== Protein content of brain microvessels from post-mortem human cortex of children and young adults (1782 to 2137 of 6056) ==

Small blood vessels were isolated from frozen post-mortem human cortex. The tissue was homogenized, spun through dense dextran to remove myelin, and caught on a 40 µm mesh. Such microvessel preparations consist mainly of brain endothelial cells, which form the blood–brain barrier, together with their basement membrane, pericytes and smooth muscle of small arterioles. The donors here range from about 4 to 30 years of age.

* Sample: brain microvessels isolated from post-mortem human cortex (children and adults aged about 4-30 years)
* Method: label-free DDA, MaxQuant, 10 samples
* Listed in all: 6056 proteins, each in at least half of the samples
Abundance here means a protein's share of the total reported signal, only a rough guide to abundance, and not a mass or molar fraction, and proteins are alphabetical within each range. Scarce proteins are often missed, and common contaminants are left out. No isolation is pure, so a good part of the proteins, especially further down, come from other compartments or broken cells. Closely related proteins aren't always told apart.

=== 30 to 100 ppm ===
AGAP1; AIMP2; AK4; ALYREF; ARL1; CAPRIN1; CCAR1; CDC42EP1; CHP1; CNOT1; COA3; CTDP1; CYP20A1; DKK3; DPM3; FAM98B; FKBP8; GAK; GAPVD1; GNG4; GRM3; HAPLN2; HCFC1; HDGFL3.
HGS; IDH3G; ITIH2; ITPRID2; LY6H; MIA3; MINK1; MRC2; MT-ND5; NDUFAB1; NOVA2; NUP155; PREX1; PSMD14; RAB13; RAB3C; RNPS1; SEC24B; SEPTIN4; SH3GL1; SLC38A5; SNU13; SRPK2; SRRT.
SSR1; SYDE1; TBC1D10B; TRIM3; TUBG1; WASF2.

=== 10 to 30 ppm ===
AARSD1; ABCB6; ABCF1; ABHD14B; ACAA1; ACAN; ACBD3; ADAP1; ADCY6; ADGRA2; ADIRF; AGAP3; AGFG1; AK1; AK5; ANK3; ANP32A; ANP32E; APEX1.
APLP2; ARFGEF3; ARHGAP17; ARHGDIA; ARHGEF15; ARHGEF6; ARPC5; ARVCF; ATP2A3; ATP2B3; ATP5F1D; ATP6V1F; ATP8A1; BCL2L2; BDH1; BSN; C2CD5; CADM3; CAMK1.
CAMK4; CAND2; CD200; CD46; CD99; CDH13; CDH6; CEP290; CHMP1B; CHMP5; CHMP6; CLPTM1; CNN3; COL5A1; COL5A3; COL8A1; COLGALT1; COPZ1; COX6A1.
COX7C; CSNK1A1/CSNK1A1L; CSNK1D; CUL3; CYRIA; DBT; DCXR; DDAH1; DDX19A; DDX42; DENND4C; DLG1; DMTN; DOCK1; DPY19L1; DST; DTNA; ECH1; EFEMP1.
EIF2B4; EIF3G; EIF3I; EIF3K; EIF5; ELOC; EMILIN2; ENAH; EPX; ETFDH; F5; FGD5; FH; FIBP; FKBP2; FRY; GBA1; GDA; GDAP1.
GHDC; GIPC1; GLYR1; GNB5; GOLIM4; GRB2; GRN; HADH; HAPLN1; HECTD4; HNRNPLL; HRC; HSPB8; HTT; HVCN1; ICAM1; IGHA1; IKBKB; IMPDH2.
INPP4A; IPO7; IRF9; ITGB2; JAM2; JCHAIN; JUP; KARS1; KCNAB2; KIF21A; KIF3B; LAMP2; LDB3; LHFPL6; LIMA1; LMF2; LPCAT1; LUC7L3; LYN.
LYNX1; MAL2; MAP4K2; MARK1; MBLAC2; MBNL1; MCC; MFN2; MGAT1; MIPEP; MNDA; MOB4; MT-CO1; MT-ND1; MT-ND4; MX2; MYCBP2; NACA; NAPG.
NBAS; NBEA; NCKIPSD; NDUFB2; NDUFS6; NDUFS8; NEK7; NFKB1; NFS1; NIBAN2; NOSTRIN; NR3C1; NRCAM; NSFL1C; NUCB1; NUP133; NUP160; NUP98; OLA1.
OSTF1; PA2G4; PACSIN2; PAPSS2; PARK7; PARP10; PARP14; PDK3; PELP1; PER3; PFN1; PIGT; PIN1; PIP4K2C; PITPNM1; PLA2G4A; PLCD1; PLG; PLGRKT.
PLLP; PLPP1; PLXNB2; POLR2A; PPFIA3; PPP1CA; PPP6R2; PRG2; PRKD2; PRMT5; PRPF40A; PRPSAP1; PRRT2; PSMA3; PSMA7; PSMD4; PSMD8; PTPN23; PTRHD1.
RAB12; RAB3GAP1; RAB5A; RABL6; RADX; RAP1GDS1; RASGRP2; RAVER1; RHD/RHCE; RHEB; RHOT1; RHOT2; RIC8A; RMDN2; ROCK2; RPL38; RPS29; RPS6KA3; S100A9.
SART3; SCAMP1; SCARF1; SEPTIN6; SERINC1; SET/SETSIP; SGPL1; SH3BP4; SH3GLB1; SHROOM1; SKIC2; SKIC3; SLC1A4; SLC20A2; SLC25A25; SLC27A1; SLC27A4; SLC6A13; SLC8A2.
SLCO2B1; SLIRP; SNAP23; SNRPC; SNX6; SPATS2L; SPECC1; SPON1; SRGAP3; SRPRA; SRSF6; SSH3; STAG1; STIM1; STRN; STT3B; STXBP6; SUGT1; SUMF2.
SYT7; TAF15; TAX1BP3; TBC1D17; TMED5; TMEM256; TMEM65; TOLLIP; TOMM6; TP53BP1; TRAP1; TRIP12; TRMT112; TUBGCP2; TWF2; TXN; U2SURP; UQCRH; USO1.
VAMP3; VAMP5; VPS25; VPS29; VPS33A; VPS50; VSIR; WASHC4; WASHC5; WDFY1; WDR13; YAP1; YBX1; YJU2B; YKT6; YTHDF3; ZNF512.